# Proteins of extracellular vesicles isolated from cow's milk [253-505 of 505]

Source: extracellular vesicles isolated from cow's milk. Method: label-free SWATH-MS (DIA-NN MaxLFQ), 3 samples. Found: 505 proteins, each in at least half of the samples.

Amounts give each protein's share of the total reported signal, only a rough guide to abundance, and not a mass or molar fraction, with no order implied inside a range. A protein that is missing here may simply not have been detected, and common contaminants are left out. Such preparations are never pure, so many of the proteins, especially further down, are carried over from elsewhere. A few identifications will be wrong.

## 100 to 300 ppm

| Gene name | Name |
| --- | --- |
| ADGRF1 | Adhesion G protein-coupled receptor F1 |
| ADGRG2 | Adhesion G-protein coupled receptor G2 |
| AKR1C3 |  |
| ALDH1A1 | Aldehyde dehydrogenase 1A1 |
| ALDOA | Fructose-bisphosphate aldolase |
| ALOX15 | Polyunsaturated fatty acid lipoxygenase ALOX15 |
| ANXA11 | Annexin A11 |
| ANXA4 | Annexin A4 |
| AP2A2 | AP-2 complex subunit alpha-2 |
| ASNS | Asparagine synthetase [glutamine-hydrolyzing] |
| ATOX1 | Copper transport protein ATOX1 |
| ATP13A3 | ATPase 13A3 |
| B2M | Beta-2-microglobulin |
| BLVRB | Flavin reductase (NADPH) |
| C3 | Complement C3 |
| C7H5orf15 | Chromosome 5 open reading frame 15 ortholog |
| CAPG | Macrophage-capping protein |
| CAPN6 | Calpain-6 |
| CAPZA1 | F-actin-capping protein subunit alpha-1 |
| CLU | Clusterin |
| CREG1 | Cellular repressor of E1A stimulateds 1 |
| CYBRD1 | Plasma membrane ascorbate-dependent reductase CYBRD1 |
| DDAH1 | N(G),N(G)-dimethylarginine dimethylaminohydrolase 1 |
| DHRS1 | Dehydrogenase/reductase (SDR family) member 1 |
| EPS15 | Epidermal growth factor receptor pathway substrate 15 |
| ESD | S-formylglutathione hydrolase |
| EXOC1 | Exocyst complex component 1 |
| EXOC4 | Exocyst complex component Sec8 |
| EXOC5 | Exocyst complex component 5 |
| FDPS | Farnesyl pyrophosphate synthase |
| FKBP4 | Peptidyl-prolyl cis-trans isomerase FKBP4 |
| GLG1 | Golgi apparatus protein 1 |
| GLT8D1 | Glycosyltransferase 8 domain-containing protein 1 |
| GNA13 | G protein subunit alpha 13 |
| GPD1L | Glycerol-3-phosphate dehydrogenase [NAD(+)] |
| HINT1 | Adenosine 5'-monophosphoramidase HINT1 |
| HSPB1 | Heat shock protein beta-1 |
| IMPA1 | Inositol monophosphatase 1 |
| ITGAV | Integrin alpha-V |
| LCP1 | Lymphocyte cytosolic protein 1 |
| LSS | Lanosterol synthase |
| MGAT1 | Alpha-1,3-mannosyl-glycoprotein 2-beta-N-acetylglucosaminyltransferase |
| MRI1 | Methylthioribose-1-phosphate isomerase |
| MVB12B | Multivesicular body subunit 12B |
| MVK | Mevalonate kinase |
| NME1-2 | Nucleoside diphosphate kinase A 2 |
| NPEPPS | Aminopeptidase |
| PCDHGB4 | PCDHGB4 protein |
| PDCD6IP | Programmed cell death 6-interacting protein |
| PGLS | 6-phosphogluconolactonase |
| PGM1 | Phosphoglucomutase-1 |
| PGP | Glycerol-3-phosphate phosphatase |
| PRDX6 | Peroxiredoxin-6 |
| PRKAR2A | cAMP-dependent protein kinase type II-alpha regulatory subunit |
| PRSS8 | tryptase |
| PSME1 | Proteasome activator complex subunit 1 |
| RAB11FIP1 | Rab11 family-interacting protein 1 |
| RALB | small monomeric GTPase |
| SCGB1D | Secretoglobin family 1D member |
| SDC4 | Syndecan |
| SEMA7A | Semaphorin-7A |
| SERINC5 | Serine incorporator 5 |
| SERPINB1 | Leukocyte elastase inhibitor |
| SFN | 14-3-3 protein sigma |
| SH3BP4 | SH3 domain-binding protein 4 |
| SHISAL2B | Protein shisa-like-2B |
| SLC1A1 | Excitatory amino acid transporter 3 |
| SLC5A9 | Sodium/mannose cotransporter SLC5A10 |
| SLK | non-specific serine/threonine protein kinase |
| SNAP29 | Synaptosomal-associated protein 29 |
| STIP1 | Stress-induced-phosphoprotein 1 |
| TALDO1 | Transaldolase |
| TGFBR3 | Transforming growth factor beta receptor type 3 |
| TSPAN14 | Tetraspanin |
| UBTD1 | Ubiquitin domain-containing protein 1 |
| VPS36 | Vacuolar protein-sorting-associated protein 36 |
| VPS4A | vesicle-fusing ATPase |

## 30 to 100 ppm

| Gene | Protein name |
| --- | --- |
| AACS | Acetoacetyl-CoA synthetase |
| AAMDC | Mth938 domain-containing protein |
| ABHD14A | Protein ABHD14A |
| ABO | ABO, alpha 1-3-N-acetylgalactosaminyltransferase and alpha 1-3-galactosyltransferase |
| ACACA | Acetyl-CoA carboxylase 1 |
| ACTN1 | Alpha-actinin-1 |
| AHCY | Adenosylhomocysteinase |
| AKR7A2 | Aldo-keto reductase family 7 member A2 |
| ALDH7A1 | Alpha-aminoadipic semialdehyde dehydrogenase |
| ALDOC | Fructose-bisphosphate aldolase |
| ANXA1 | Annexin A1 |
| AP2A1 | AP-2 complex subunit alpha |
| APLP2 | Amyloid beta like protein 2 |
| ATP2B2 | Calcium-transporting ATPase |
| ATP2C2 | Calcium-transporting ATPase |
| BLVRA | Biliverdin reductase A |
| BPNT1 | 3'(2'),5'-bisphosphate nucleotidase 1 |
| C6H4orf19 | Chromosome 6 C4orf19 homolog |
| CAB39L | Calcium binding protein 39 like |
| CAP1 | Adenylyl cyclase-associated protein 1 |
| CARMIL1 | Capping protein regulator and myosin 1 linker 1 |
| CATHL7 | Cathelicidin-7 |
| CCT3 | T-complex protein 1 subunit gamma |
| CCT6A | T-complex protein 1 subunit zeta |
| CCT8 | T-complex protein 1 subunit theta |
| CDH16 | Cadherin-16 |
| CEMIP2 | hyaluronoglucosaminidase |
| CHMP4A | Charged multivesicular body protein 4a |
| COMT | Catechol O-methyltransferase |
| CPNE3 | Copine-3 |
| CRYZ | Zeta-crystallin |
| CSAD | Cysteine sulfinic acid decarboxylase |
| DCTN2 | Dynactin subunit 2 |
| DCTN3 | Dynactin subunit 3 |
| DCXR | L-xylulose reductase |
| DNAJC12 | DnaJ homolog subfamily C member 12 |
| DYNC1H1 | Cytoplasmic dynein 1 heavy chain 1 |
| EFHD2 | EF-hand domain-containing protein D2 |
| EHD1 | EH domain-containing protein 1 |
| EPS8 | Epidermal growth factor receptor kinase substrate 8 |
| EXOC6 | Exocyst complex component |
| EXOC7 | Exocyst complex component 7 |
| F11R | Junctional adhesion molecule A |
| FAH | Fumarylacetoacetase |
| FAM20A | FAM20A golgi associated secretory pathway pseudokinase |
| FGG | Fibrinogen gamma-B chain |
| G3N0S9 | Sushi domain-containing protein |
| G6PD | Glucose-6-phosphate 1-dehydrogenase |
| GARS1 | Glycine--tRNA ligase |
| GBGT1 | Globoside alpha-1,3-N-acetylgalactosaminyltransferase 1 |
| GCHFR | GTP cyclohydrolase 1 feedback regulatory protein |
| GLO1 | Lactoylglutathione lyase |
| GLRX | Glutaredoxin-1 |
| GLRX3 | Glutaredoxin-3 |
| GPC1 | Glypican-1 |
| GPX4 | Phospholipid hydroperoxide glutathione peroxidase |
| GSTP1 | Glutathione S-transferase P |
| HAGH | Hydroxyacylglutathione hydrolase, mitochondrial |
| HEBP1 | Heme-binding protein 1 |
| HSD17B7 | 3-keto-steroid reductase/17-beta-hydroxysteroid dehydrogenase 7 |
| IAH1 | Isoamyl acetate-hydrolyzing esterase 1 homolog |
| IDI1 | Isopentenyl-diphosphate Delta-isomerase 1 |
| IFNGR2 | Interferon gamma receptor 2 |
| IGF2R | Cation-independent mannose-6-phosphate receptor |
| IGSF5 | Immunoglobulin superfamily member 5 |
| IMPA2 | Inositol-1-monophosphatase |
| IQGAP1 | Ras GTPase-activating-like protein IQGAP1 |
| ITGA3 | Integrin alpha-3 |
| LIFR | Leukemia inhibitory factor receptor |
| LOC107131247 | Multidrug resistance-associated protein 4 |
| LOC282255 | Uncharacterized protein |
| LOC508879 | Aldehyde dehydrogenase |
| LOC510369 | Hypoxanthine phosphoribosyltransferase |
| LOC523126 | ATP binding cassette subfamily C member 4 |
| LOC785216 | Glutathione-dependent dehydroascorbate reductase |
| LRRC8A | Volume-regulated anion channel subunit LRRC8A |
| MAN1B1 | alpha-1,2-Mannosidase |
| MAN2A2 | Alpha-mannosidase |
| MAPK13 | Mitogen-activated protein kinase 13 |
| MEAK7 | MTOR associated protein, eak-7 homolog |
| MGRN1 | E3 ubiquitin-protein ligase |
| MSRA | Mitochondrial peptide methionine sulfoxide reductase |
| MTHFD1 | C-1-tetrahydrofolate synthase, cytoplasmic |
| MYO5B | Unconventional myosin-Vb |
| MYO6 | Unconventional myosin-VI |
| NAPG | Gamma-soluble NSF attachment protein |
| NAPRT | Nicotinate phosphoribosyltransferase |
| NARS | Asparagine--tRNA ligase, cytoplasmic |
| NDFIP1 | Nedd4 family interacting protein 1 |
| NDRG2 | Protein NDRG2 |
| NSF | Vesicle-fusing ATPase |
| OLA1 | Obg-like ATPase 1 |
| OSMR | Oncostatin-M-specific receptor subunit beta |
| PAH | Phenylalanine-4-hydroxylase |
| PAK4 | non-specific serine/threonine protein kinase |
| PFKL | ATP-dependent 6-phosphofructokinase, liver type |
| PGM3 | Phosphoacetylglucosamine mutase |
| PHGDH | D-3-phosphoglycerate dehydrogenase |
| PI4KA | Phosphatidylinositol 4-kinase alpha |
| PLD3 | 5'-3' exonuclease PLD3 |
| PLLP | Plasmolipin |
| PPCS | Phosphopantothenate--cysteine ligase |
| PPID | Peptidyl-prolyl cis-trans isomerase D |
| PPP2R1A | Serine/threonine-protein phosphatase 2A 65 kDa regulatory subunit A alpha isoform |
| PSMB6 | Proteasome subunit beta type-6 |
| PSME2 | Proteasome activator complex subunit 2 |
| PSPH | Phosphoserine phosphatase |
| PTRHD1 | Putative peptidyl-tRNA hydrolase PTRHD1 |
| PYCR3 | Pyrroline-5-carboxylate reductase 3 |
| PYGL | Glycogen phosphorylase, liver form |
| QDPR | Dihydropteridine reductase |
| QSOX2 | Sulfhydryl oxidase |
| RAB13 | Ras-related protein Rab-13 |
| RAB22A | RAB22A, member RAS onco family |
| RAB43 | RAB43, member RAS onco family |
| RAD23B | UV excision repair protein RAD23 homolog B |
| RHPN2 | Rhophilin-2 |
| RIPOR1 | RHO family interacting cell polarization regulator 1 |
| SEC23B | Protein transport protein Sec23B |
| SERINC3 | Serine incorporator 3 |
| SERPINB5 | Serpin B5 |
| SERPINB6 | Serpin B6 |
| SH3GL1 | Endophilin-A2 |
| SH3GLB2 | Endophilin-B2 |
| SHANK2 | SH3 and multiple ankyrin repeat domains 2 |
| SHPK | Sedoheptulokinase |
| SIRT2 | NAD-dependent protein deacetylase sirtuin-2 |
| SLC7A5 | Blood-brain barrier large neutral amino acid transporter |
| SLC7A8 | Large neutral amino acids transporter small subunit 2 |
| STARD10 | START domain-containing protein 10 |
| TAGLN2 | Transgelin-2 |
| TFRC | Transferrin receptor protein 1 |
| TPD52L2 | TPD52 like 2 |
| TSPAN6 | Tetraspanin-6 |
| TSTD1 | Thiosulfate sulfurtransferase like domain containing 1 |
| TWF1 | Twinfilin-1 |
| TXNRD1 | Thioredoxin reductase 1, cytoplasmic |
| UBA1 | Ubiquitin-like modifier-activating enzyme 1 |
| UCHL3 | Ubiquitin carboxyl-terminal hydrolase isozyme L3 |
| UEVLD | UEV and lactate/malate dehyrogenase domains |
| WDR1 | WD repeat-containing protein 1 |
| YWHAH | 14-3-3 protein eta |

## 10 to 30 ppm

| Symbol | Description |
| --- | --- |
| AK1 | Adenylate kinase isoenzyme 1 |
| ANXA6 | Annexin A6 |
| ATP6V1A | V-type proton ATPase catalytic subunit A |
| CASP6 | Caspase-6 |
| CC2D1A | Coiled-coil and C2 domain-containing protein 1A |
| CCT5 | T-complex protein 1 subunit epsilon |
| CHPF | Hexosyltransferase |
| CNNM3 | Metal transporter |
| DCTN1 | Dynactin subunit 1 |
| EPB41L4A | Band 4.1-like protein 4A |
| EXOC6B | Exocyst complex component |
| GANAB | Neutral alpha-glucosidase AB |
| GOT1 | Aspartate aminotransferase, cytoplasmic |
| GPAT4 | Glycerol-3-phosphate acyltransferase 4 |
| GSN | Gelsolin |
| GSTM1 | Glutathione S-transferase Mu 1 |
| GSTM4 | Glutathione S-transferase |
| LMTK2 | Serine/threonine-protein kinase LMTK2 |
| MICALL2 | MICAL like 2 |
| NAXD | ATP-dependent (S)-NAD(P)H-hydrate dehydratase |
| NDFIP2 | Nedd4 family interacting protein 2 |
| NSFL1C | NSFL1 cofactor p47 |
| OSBPL10 | Oxysterol-binding protein |
| PPP1R7 | Protein phosphatase 1 regulatory subunit 7 |
| RASEF | RAS and EF-hand domain containing |
| SYT4 | SYT4 protein |
| TCEB2 | Elongin-B |
| TLR4 | Toll-like receptor 4 |
| TM9SF4 | Transmembrane 9 superfamily member 4 |
| TMED10 | Transmembrane emp24 domain-containing protein 10 |
| TMEM102 | Transmembrane protein 102 |

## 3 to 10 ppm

| Gene | Protein name |
| --- | --- |
| CAPN1 | Calpain-1 catalytic subunit |
| DBNL | Drebrin-like protein |
| NANS | N-acetylneuraminate-9-phosphate synthase |